**At4g33400 DEFECTIVE EMBRYO AND MERISTEMS 1, Arabidopsis thaliana [AT4G33400]**

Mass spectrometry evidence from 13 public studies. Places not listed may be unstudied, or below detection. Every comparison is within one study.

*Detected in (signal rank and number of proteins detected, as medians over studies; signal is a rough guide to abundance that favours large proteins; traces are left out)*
* mature pollen; no. 2200 of 3700 (1 study)
* cultured cells; no. 2700 of 5100 (2 studies, 1300 to 4100)
* seedling; no. 3200 of 6300 (3 studies, 2900 to 4300)
* cell suspension culture; no. 3400 of 4800 (1 study)
* root; no. 4500 of 7800 (2 studies, 4200 to 4800)
* seed; no. 5200 of 7800 (1 study)

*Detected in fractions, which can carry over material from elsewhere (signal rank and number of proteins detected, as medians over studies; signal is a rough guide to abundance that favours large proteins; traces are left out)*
* inflorescence, nuclei-enriched extract; no. 920 of 3200 (1 study)

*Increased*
* seeds of Arabidopsis thaliana accession Col-0; imbibed (48 h) vs freshly harvested seeds, polysomal fraction: 3.4x (n=3)

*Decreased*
* Arabidopsis thaliana plants; nitrogen starvation vs control with nitrogen, in atg7 knockout: 1.9x (n=4)

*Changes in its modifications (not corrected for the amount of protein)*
* S61 phosphorylation (AT4G33400): Arabidopsis thaliana suspension cell cultures; phosphate vs phosphite: 10x higher (n=3)
* S62 phosphorylation (AT4G33400): Arabidopsis thaliana suspension cell cultures; phosphate vs phosphite: 7.7x higher (n=3)